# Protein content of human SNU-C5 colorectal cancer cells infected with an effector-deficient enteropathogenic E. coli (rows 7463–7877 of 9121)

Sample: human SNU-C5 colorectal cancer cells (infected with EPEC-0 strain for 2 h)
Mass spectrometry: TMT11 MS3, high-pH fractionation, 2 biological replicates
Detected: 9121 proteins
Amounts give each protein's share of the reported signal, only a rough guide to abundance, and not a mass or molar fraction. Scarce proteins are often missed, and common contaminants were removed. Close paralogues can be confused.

7463. HMOX1 from Homo sapiens  4.3 ppm
7464. FKBP7 from Homo sapiens  4.3 ppm
7465. DOK1 from Homo sapiens  4.3 ppm
7466. SIPA1 from Homo sapiens  4.3 ppm
7467. zur from Escherichia coli  4.3 ppm
7468. CMPK2 from Homo sapiens  4.3 ppm
7469. NADK from Homo sapiens  4.3 ppm
7470. hslV from Escherichia coli  4.3 ppm
7471. CRCP from Homo sapiens  4.3 ppm
7472. PBRM1 from Homo sapiens  4.2 ppm
7473. SEMA4B from Homo sapiens  4.2 ppm
7474. TSPAN14 from Homo sapiens  4.2 ppm
7475. CSF2 from Homo sapiens  4.2 ppm
7476. ZNF117 from Homo sapiens  4.2 ppm
7477. RDH10 from Homo sapiens  4.2 ppm
7478. putA from Escherichia coli  4.2 ppm
7479. prmA from Escherichia coli  4.2 ppm
7480. RPP25 from Homo sapiens  4.2 ppm
7481. sohB from Escherichia coli  4.2 ppm
7482. DHX58 from Homo sapiens  4.2 ppm
7483. hisF from Escherichia coli  4.2 ppm
7484. EIF2AK1 from Homo sapiens  4.2 ppm
7485. RETREG1 from Homo sapiens  4.2 ppm
7486. sufB from Escherichia coli  4.2 ppm
7487. pqiB from Escherichia coli  4.2 ppm
7488. RNF10 from Homo sapiens  4.2 ppm
7489. NUDT14 from Homo sapiens  4.2 ppm
7490. ubiG from Escherichia coli  4.2 ppm
7491. proP from Escherichia coli  4.2 ppm
7492. EPHB4 from Homo sapiens  4.2 ppm
7493. groEL2 from Escherichia coli  4.2 ppm
7494. uvrA from Escherichia coli  4.2 ppm
7495. BCL2L2 from Homo sapiens  4.2 ppm
7496. murC from Escherichia coli  4.2 ppm
7497. PHF20 from Homo sapiens  4.2 ppm
7498. DCAF5 from Homo sapiens  4.1 ppm
7499. CYBA from Homo sapiens  4.1 ppm
7500. SEMA3A from Homo sapiens  4.1 ppm
7501. MIB2 from Homo sapiens  4.1 ppm
7502. RASAL1 from Homo sapiens  4.1 ppm
7503. TNS2 from Homo sapiens  4.1 ppm
7504. WDR83 from Homo sapiens  4.1 ppm
7505. MAPDA from Homo sapiens  4.1 ppm
7506. fucO from Escherichia coli  4.1 ppm
7507. DCAF12 from Homo sapiens  4.1 ppm
7508. spoT from Escherichia coli  4.1 ppm
7509. MED26 from Homo sapiens  4.1 ppm
7510. mdoH from Escherichia coli  4.1 ppm
7511. FAAP100 from Homo sapiens  4.1 ppm
7512. ERCC8 from Homo sapiens  4.1 ppm
7513. MAP1LC3A from Homo sapiens  4.1 ppm
7514. NADSYN1 from Homo sapiens  4.1 ppm
7515. NTAN1 from Homo sapiens  4.1 ppm
7516. PAQR7 from Homo sapiens  4.1 ppm
7517. ACOX3 from Homo sapiens  4.1 ppm
7518. FOXP1 from Homo sapiens  4.1 ppm
7519. MAP3K5 from Homo sapiens  4.1 ppm
7520. PDSS1 from Homo sapiens  4 ppm
7521. ZMIZ2 from Homo sapiens  4 ppm
7522. MAP4K2 from Homo sapiens  4 ppm
7523. rhlE from Escherichia coli  4 ppm
7524. ABCG2 from Homo sapiens  4 ppm
7525. SLFN5 from Homo sapiens  4 ppm
7526. RUNDC1 from Homo sapiens  4 ppm
7527. CPEB4 from Homo sapiens  4 ppm
7528. yfgD from Escherichia coli  4 ppm
7529. S100A8 from Homo sapiens  4 ppm
7530. HGSNAT from Homo sapiens  4 ppm
7531. ARHGAP26 from Homo sapiens  4 ppm
7532. cysM from Escherichia coli  4 ppm
7533. C9orf40 from Homo sapiens  4 ppm
7534. gpsA from Escherichia coli  4 ppm
7535. rdgB from Escherichia coli  4 ppm
7536. FBXL3 from Homo sapiens  4 ppm
7537. ANKRD16 from Homo sapiens  4 ppm
7538. TGFBR1 from Homo sapiens  4 ppm
7539. GBA2 from Homo sapiens  4 ppm
7540. DYNC2I2 from Homo sapiens  4 ppm
7541. yfhM from Escherichia coli  4 ppm
7542. sdaC from Escherichia coli  4 ppm
7543. pitA from Escherichia coli  4 ppm
7544. KANSL1 from Homo sapiens  4 ppm
7545. MAP3K1 from Homo sapiens  4 ppm
7546. NFIX from Homo sapiens  3.9 ppm
7547. fes from Escherichia coli  3.9 ppm
7548. C2CD2L from Homo sapiens  3.9 ppm
7549. PDE6D from Homo sapiens  3.9 ppm
7550. yccU from Escherichia coli  3.9 ppm
7551. WWP1 from Homo sapiens  3.9 ppm
7552. OPHN1 from Homo sapiens  3.9 ppm
7553. KLHL11 from Homo sapiens  3.9 ppm
7554. PCNX3 from Homo sapiens  3.9 ppm
7555. PCSK9 from Homo sapiens  3.9 ppm
7556. NAA80 from Homo sapiens  3.9 ppm
7557. nuoB from Escherichia coli  3.9 ppm
7558. RNF168 from Homo sapiens  3.9 ppm
7559. rcnB from Escherichia coli  3.9 ppm
7560. parE from Escherichia coli  3.9 ppm
7561. WDR54 from Homo sapiens  3.9 ppm
7562. GGACT from Homo sapiens  3.9 ppm
7563. STX2 from Homo sapiens  3.9 ppm
7564. entH from Escherichia coli  3.9 ppm
7565. fbaB from Escherichia coli  3.9 ppm
7566. USP40 from Homo sapiens  3.9 ppm
7567. MT1X from Homo sapiens  3.9 ppm
7568. ZNF410 from Homo sapiens  3.9 ppm
7569. MFSD4B from Homo sapiens  3.9 ppm
7570. nuoE from Escherichia coli  3.9 ppm
7571. btuE from Escherichia coli  3.9 ppm
7572. SLC25A30 from Homo sapiens  3.9 ppm
7573. CAPN15 from Homo sapiens  3.9 ppm
7574. POLR1H from Homo sapiens  3.9 ppm
7575. SLC49A4 from Homo sapiens  3.8 ppm
7576. VPS37C from Homo sapiens  3.8 ppm
7577. DENND2B from Homo sapiens  3.8 ppm
7578. KLHL36 from Homo sapiens  3.8 ppm
7579. NEBL from Homo sapiens  3.8 ppm
7580. ZNF511 from Homo sapiens  3.8 ppm
7581. KPTN from Homo sapiens  3.8 ppm
7582. glk from Escherichia coli  3.8 ppm
7583. LCOR from Homo sapiens  3.8 ppm
7584. lysC from Escherichia coli  3.8 ppm
7585. NFIL3 from Homo sapiens  3.8 ppm
7586. ygiC from Escherichia coli  3.8 ppm
7587. LRRC8C from Homo sapiens  3.8 ppm
7588. TTC38 from Homo sapiens  3.8 ppm
7589. solA from Escherichia coli  3.8 ppm
7590. CENPO from Homo sapiens  3.8 ppm
7591. ZNF264 from Homo sapiens  3.8 ppm
7592. BPGM from Homo sapiens  3.8 ppm
7593. GFAP from Homo sapiens  3.8 ppm
7594. FAM174B from Homo sapiens  3.8 ppm
7595. frmA from Escherichia coli  3.8 ppm
7596. RFX7 from Homo sapiens  3.8 ppm
7597. truD from Escherichia coli  3.8 ppm
7598. CROCC from Homo sapiens  3.8 ppm
7599. USP12 from Homo sapiens  3.8 ppm
7600. yibL from Escherichia coli  3.8 ppm
7601. SPRED2 from Homo sapiens  3.8 ppm
7602. TNFRSF1A from Homo sapiens  3.8 ppm
7603. EFCAB14 from Homo sapiens  3.8 ppm
7604. BORCS8 from Homo sapiens  3.8 ppm
7605. TMEM19 from Homo sapiens  3.8 ppm
7606. pyrF from Escherichia coli  3.8 ppm
7607. FEM1C from Homo sapiens  3.7 ppm
7608. PUSL1 from Homo sapiens  3.7 ppm
7609. FAM120B from Homo sapiens  3.7 ppm
7610. EHHADH from Homo sapiens  3.7 ppm
7611. nrdH from Escherichia coli  3.7 ppm
7612. TMEM126B from Homo sapiens  3.7 ppm
7613. MMACHC from Homo sapiens  3.7 ppm
7614. CCDC61 from Homo sapiens  3.7 ppm
7615. ZSCAN26 from Homo sapiens  3.7 ppm
7616. LMTK2 from Homo sapiens  3.7 ppm
7617. SUPT20H from Homo sapiens  3.7 ppm
7618. IGF1R from Homo sapiens  3.7 ppm
7619. MAN2B2 from Homo sapiens  3.7 ppm
7620. PARD3B from Homo sapiens  3.7 ppm
7621. tas from Escherichia coli  3.7 ppm
7622. ZNF532 from Homo sapiens  3.7 ppm
7623. ACACB from Homo sapiens  3.7 ppm
7624. HTRA2 from Homo sapiens  3.7 ppm
7625. TUBB4A from Homo sapiens  3.7 ppm
7626. MBTPS2 from Homo sapiens  3.6 ppm
7627. CNNM2 from Homo sapiens  3.6 ppm
7628. FBXW8 from Homo sapiens  3.6 ppm
7629. RIPK3 from Homo sapiens  3.6 ppm
7630. hfq from Escherichia coli  3.6 ppm
7631. APPBP2 from Homo sapiens  3.6 ppm
7632. TK2 from Homo sapiens  3.6 ppm
7633. yheS from Escherichia coli  3.6 ppm
7634. C9orf85 from Homo sapiens  3.6 ppm
7635. MEX3D from Homo sapiens  3.6 ppm
7636. YJU2B from Homo sapiens  3.6 ppm
7637. CTIF from Homo sapiens  3.6 ppm
7638. KCNH1 from Homo sapiens  3.6 ppm
7639. MLLT3 from Homo sapiens  3.6 ppm
7640. PGM2L1 from Homo sapiens  3.6 ppm
7641. NUMBL from Homo sapiens  3.6 ppm
7642. yhbS from Escherichia coli  3.6 ppm
7643. ygfZ from Escherichia coli  3.6 ppm
7644. frdB from Escherichia coli  3.6 ppm
7645. GK3 from Homo sapiens  3.6 ppm
7646. rpoE from Escherichia coli  3.6 ppm
7647. UBTD1 from Homo sapiens  3.6 ppm
7648. PNPLA8 from Homo sapiens  3.6 ppm
7649. ZFP14 from Homo sapiens  3.6 ppm
7650. obg from Escherichia coli  3.6 ppm
7651. C11orf52 from Homo sapiens  3.6 ppm
7652. ydcL from Escherichia coli  3.6 ppm
7653. mtlD from Escherichia coli  3.5 ppm
7654. PET100 from Homo sapiens  3.5 ppm
7655. TINF2 from Homo sapiens  3.5 ppm
7656. ABHD17A from Homo sapiens  3.5 ppm
7657. BCLAF3 from Homo sapiens  3.5 ppm
7658. yjeI from Escherichia coli  3.5 ppm
7659. tatB from Escherichia coli  3.5 ppm
7660. ZBTB40 from Homo sapiens  3.5 ppm
7661. SEMA4D from Homo sapiens  3.5 ppm
7662. RAD9A from Homo sapiens  3.5 ppm
7663. MSL2 from Homo sapiens  3.5 ppm
7664. GTPBP8 from Homo sapiens  3.5 ppm
7665. DHDDS from Homo sapiens  3.5 ppm
7666. DPP8 from Homo sapiens  3.5 ppm
7667. hemN from Escherichia coli  3.5 ppm
7668. DERPC from Homo sapiens  3.5 ppm
7669. CBLC from Homo sapiens  3.5 ppm
7670. GAB1 from Homo sapiens  3.5 ppm
7671. ARHGEF26 from Homo sapiens  3.5 ppm
7672. SNAPC2 from Homo sapiens  3.5 ppm
7673. SPINDOC from Homo sapiens  3.5 ppm
7674. TRPM4 from Homo sapiens  3.5 ppm
7675. uup from Escherichia coli  3.5 ppm
7676. ZNHIT3 from Homo sapiens  3.5 ppm
7677. KLF4 from Homo sapiens  3.5 ppm
7678. ilvI from Escherichia coli  3.5 ppm
7679. rluC from Escherichia coli  3.5 ppm
7680. SLC35D1 from Homo sapiens  3.5 ppm
7681. argT from Escherichia coli  3.5 ppm
7682. NCOA2 from Homo sapiens  3.4 ppm
7683. CEP152 from Homo sapiens  3.4 ppm
7684. KLHL22 from Homo sapiens  3.4 ppm
7685. ydgJ from Escherichia coli  3.4 ppm
7686. rsmG from Escherichia coli  3.4 ppm
7687. leuD from Escherichia coli  3.4 ppm
7688. TMCO6 from Homo sapiens  3.4 ppm
7689. RASEF from Homo sapiens  3.4 ppm
7690. ATF1 from Homo sapiens  3.4 ppm
7691. PLK4 from Homo sapiens  3.4 ppm
7692. PASK from Homo sapiens  3.4 ppm
7693. MKRN1 from Homo sapiens  3.4 ppm
7694. ZCCHC2 from Homo sapiens  3.4 ppm
7695. SLC39A8 from Homo sapiens  3.4 ppm
7696. WWC2 from Homo sapiens  3.4 ppm
7697. tldD from Escherichia coli  3.4 ppm
7698. HERC6 from Homo sapiens  3.4 ppm
7699. DEPDC5 from Homo sapiens  3.4 ppm
7700. CDKN1B from Homo sapiens  3.4 ppm
7701. SLC26A2 from Homo sapiens  3.4 ppm
7702. KAT5 from Homo sapiens  3.4 ppm
7703. PPM1H from Homo sapiens  3.4 ppm
7704. OSBPL6 from Homo sapiens  3.4 ppm
7705. DOCK8 from Homo sapiens  3.4 ppm
7706. ARHGEF6 from Homo sapiens  3.4 ppm
7707. hscB from Escherichia coli  3.4 ppm
7708. argP from Escherichia coli  3.4 ppm
7709. DALRD3 from Homo sapiens  3.4 ppm
7710. FBXL19 from Homo sapiens  3.4 ppm
7711. gfcD from Escherichia coli  3.4 ppm
7712. TEAD4 from Homo sapiens  3.4 ppm
7713. LYSMD1 from Homo sapiens  3.4 ppm
7714. PRMT6 from Homo sapiens  3.4 ppm
7715. ILRUN from Homo sapiens  3.4 ppm
7716. TMEM179B from Homo sapiens  3.4 ppm
7717. RBM23 from Homo sapiens  3.4 ppm
7718. NCOA1 from Homo sapiens  3.4 ppm
7719. CYTH3 from Homo sapiens  3.3 ppm
7720. ASF1A from Homo sapiens  3.3 ppm
7721. TMCO3 from Homo sapiens  3.3 ppm
7722. ITGA1 from Homo sapiens  3.3 ppm
7723. MAF1 from Homo sapiens  3.3 ppm
7724. MILR1 from Homo sapiens  3.3 ppm
7725. rluB from Escherichia coli  3.3 ppm
7726. CTC1 from Homo sapiens  3.3 ppm
7727. TATDN3 from Homo sapiens  3.3 ppm
7728. artJ from Escherichia coli  3.3 ppm
7729. UBA7 from Homo sapiens  3.3 ppm
7730. CBARP from Homo sapiens  3.3 ppm
7731. PRKAG2 from Homo sapiens  3.3 ppm
7732. TNRC6C from Homo sapiens  3.3 ppm
7733. hisI from Escherichia coli  3.3 ppm
7734. PTPMT1 from Homo sapiens  3.3 ppm
7735. C4A from Homo sapiens  3.3 ppm
7736. UBOX5 from Homo sapiens  3.3 ppm
7737. NUDT4 from Homo sapiens  3.3 ppm
7738. KRTCAP3 from Homo sapiens  3.3 ppm
7739. SLC45A4 from Homo sapiens  3.2 ppm
7740. HHEX from Homo sapiens  3.2 ppm
7741. gsk from Escherichia coli  3.2 ppm
7742. GZF1 from Homo sapiens  3.2 ppm
7743. TGFB2 from Homo sapiens  3.2 ppm
7744. APEX2 from Homo sapiens  3.2 ppm
7745. ybaL from Escherichia coli  3.2 ppm
7746. DUSP14 from Homo sapiens  3.2 ppm
7747. FHIP2B from Homo sapiens  3.2 ppm
7748. WHAMM from Homo sapiens  3.2 ppm
7749. ITFG1 from Homo sapiens  3.2 ppm
7750. kdgR from Escherichia coli  3.2 ppm
7751. LRG1 from Homo sapiens  3.2 ppm
7752. ABHD13 from Homo sapiens  3.2 ppm
7753. CCNYL1 from Homo sapiens  3.2 ppm
7754. MTERF4 from Homo sapiens  3.2 ppm
7755. ATP13A2 from Homo sapiens  3.2 ppm
7756. AMER1 from Homo sapiens  3.2 ppm
7757. cyoB from Escherichia coli  3.2 ppm
7758. TLE1 from Homo sapiens  3.2 ppm
7759. GALNT13 from Homo sapiens  3.2 ppm
7760. FAM241B from Homo sapiens  3.2 ppm
7761. FKBPL from Homo sapiens  3.2 ppm
7762. metL from Escherichia coli  3.2 ppm
7763. glgA from Escherichia coli  3.2 ppm
7764. nagC from Escherichia coli  3.2 ppm
7765. METTL8 from Homo sapiens  3.2 ppm
7766. PER1 from Homo sapiens  3.2 ppm
7767. TC2N from Homo sapiens  3.2 ppm
7768. LPXN from Homo sapiens  3.2 ppm
7769. yfcL from Escherichia coli  3.2 ppm
7770. FKRP from Homo sapiens  3.1 ppm
7771. glpB from Escherichia coli  3.1 ppm
7772. GEN1 from Homo sapiens  3.1 ppm
7773. TAF13 from Homo sapiens  3.1 ppm
7774. SIRT7 from Homo sapiens  3.1 ppm
7775. ANK2 from Homo sapiens  3.1 ppm
7776. GARRE1 from Homo sapiens  3.1 ppm
7777. PEX2 from Homo sapiens  3.1 ppm
7778. SARAF from Homo sapiens  3.1 ppm
7779. DPP7 from Homo sapiens  3.1 ppm
7780. FOXM1 from Homo sapiens  3.1 ppm
7781. GNPTG from Homo sapiens  3.1 ppm
7782. ZFX from Homo sapiens  3.1 ppm
7783. lpxD from Escherichia coli  3.1 ppm
7784. E2F3 from Homo sapiens  3.1 ppm
7785. ARRDC1 from Homo sapiens  3.1 ppm
7786. CLSTN1 from Homo sapiens  3.1 ppm
7787. cysH from Escherichia coli  3.1 ppm
7788. GAS8 from Homo sapiens  3.1 ppm
7789. SEC61A2 from Homo sapiens  3.1 ppm
7790. ZBTB24 from Homo sapiens  3.1 ppm
7791. SGMS1 from Homo sapiens  3.1 ppm
7792. TAF1B from Homo sapiens  3.1 ppm
7793. ZNF800 from Homo sapiens  3.1 ppm
7794. BLOC1S4 from Homo sapiens  3.1 ppm
7795. TYW3 from Homo sapiens  3.1 ppm
7796. USP53 from Homo sapiens  3.1 ppm
7797. FSD1L from Homo sapiens  3.1 ppm
7798. obgE from Escherichia coli  3.1 ppm
7799. EEF1A2 from Homo sapiens  3.1 ppm
7800. MMP14 from Homo sapiens  3.1 ppm
7801. FCSK from Homo sapiens  3.1 ppm
7802. ZNF239 from Homo sapiens  3 ppm
7803. pliG from Escherichia coli  3 ppm
7804. MYC from Homo sapiens  3 ppm
7805. TRIM13 from Homo sapiens  3 ppm
7806. PET117 from Homo sapiens  3 ppm
7807. PGK2 from Homo sapiens  3 ppm
7808. MREG from Homo sapiens  3 ppm
7809. nagB from Escherichia coli  3 ppm
7810. KBTBD6 from Homo sapiens  3 ppm
7811. dcyD from Escherichia coli  3 ppm
7812. YY1AP1 from Homo sapiens  3 ppm
7813. hcxB from Escherichia coli  3 ppm
7814. rapZ from Escherichia coli  3 ppm
7815. TMEM17 from Homo sapiens  3 ppm
7816. ghxP from Escherichia coli  3 ppm
7817. GLRX2 from Homo sapiens  3 ppm
7818. MLLT10 from Homo sapiens  3 ppm
7819. NAGLU from Homo sapiens  3 ppm
7820. ABITRAM from Homo sapiens  3 ppm
7821. DNM3 from Homo sapiens  3 ppm
7822. ycgL from Escherichia coli  3 ppm
7823. RAPGEF1 from Homo sapiens  3 ppm
7824. BTG3 from Homo sapiens  3 ppm
7825. RNF41 from Homo sapiens  3 ppm
7826. CDCA7 from Homo sapiens  3 ppm
7827. frsA from Escherichia coli  3 ppm
7828. RIN3 from Homo sapiens  3 ppm
7829. MCM9 from Homo sapiens  2.9 ppm
7830. GATD1 from Homo sapiens  2.9 ppm
7831. BRF2 from Homo sapiens  2.9 ppm
7832. SNAPC3 from Homo sapiens  2.9 ppm
7833. SLC2A13 from Homo sapiens  2.9 ppm
7834. NCKAP1L from Homo sapiens  2.9 ppm
7835. TMEM164 from Homo sapiens  2.9 ppm
7836. B3GALT5 from Homo sapiens  2.9 ppm
7837. TMED1 from Homo sapiens  2.9 ppm
7838. trmA from Escherichia coli  2.9 ppm
7839. udk from Escherichia coli  2.9 ppm
7840. moaC from Escherichia coli  2.9 ppm
7841. NUDT6 from Homo sapiens  2.9 ppm
7842. NTHL1 from Homo sapiens  2.9 ppm
7843. rlmM from Escherichia coli  2.9 ppm
7844. MAP3K11 from Homo sapiens  2.9 ppm
7845. ZNF446 from Homo sapiens  2.9 ppm
7846. CAMKMT from Homo sapiens  2.9 ppm
7847. CUTC from Homo sapiens  2.9 ppm
7848. ZNF594 from Homo sapiens  2.9 ppm
7849. ynjE from Escherichia coli  2.9 ppm
7850. MON1A from Homo sapiens  2.9 ppm
7851. potA from Escherichia coli  2.9 ppm
7852. msrC from Escherichia coli  2.9 ppm
7853. ITGB6 from Homo sapiens  2.9 ppm
7854. FAM89B from Homo sapiens  2.9 ppm
7855. hdhA from Escherichia coli  2.9 ppm
7856. ucpA from Escherichia coli  2.9 ppm
7857. SLC27A1 from Homo sapiens  2.9 ppm
7858. CELF2 from Homo sapiens  2.9 ppm
7859. TMEM120B from Homo sapiens  2.9 ppm
7860. ZNF385A from Homo sapiens  2.9 ppm
7861. MPLKIP from Homo sapiens  2.9 ppm
7862. TTC3 from Homo sapiens  2.9 ppm
7863. MYH10 from Homo sapiens  2.9 ppm
7864. RFXANK from Homo sapiens  2.9 ppm
7865. IFIT1 from Homo sapiens  2.9 ppm
7866. RLIM from Homo sapiens  2.9 ppm
7867. bepA from Escherichia coli  2.8 ppm
7868. ynjB from Escherichia coli  2.8 ppm
7869. CDPF1 from Homo sapiens  2.8 ppm
7870. RNF216 from Homo sapiens  2.8 ppm
7871. lldD from Escherichia coli  2.8 ppm
7872. ATG13 from Homo sapiens  2.8 ppm
7873. AADAT from Homo sapiens  2.8 ppm
7874. IFT57 from Homo sapiens  2.8 ppm
7875. BTBD9 from Homo sapiens  2.8 ppm
7876. PEAK1 from Homo sapiens  2.8 ppm
7877. ABHD17C from Homo sapiens  2.8 ppm